SM 18:1;O2/21:1

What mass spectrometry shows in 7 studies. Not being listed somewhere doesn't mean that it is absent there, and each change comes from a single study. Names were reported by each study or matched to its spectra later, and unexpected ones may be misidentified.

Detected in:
* superior frontal white matter (Homo sapiens) [1 study]
* superior parietal grey matter (Homo sapiens) [1 study]
* superior parietal white matter (Homo sapiens) [1 study]
* MIA PaCa-2 cells (Homo sapiens) [1 study]
* blood (Homo sapiens) [1 study]
* blood plasma (Mus musculus) [1 study]
* spinal cord (Mus musculus) [1 study]
* bone marrow-derived macrophages (Mus musculus) [1 study]

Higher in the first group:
* human feces; colorectal cancer vs healthy controls: 5× (n=30)

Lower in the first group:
* bone marrow-derived macrophages from mice; LPS plus IFNγ vs untreated: 2.6× (n=4)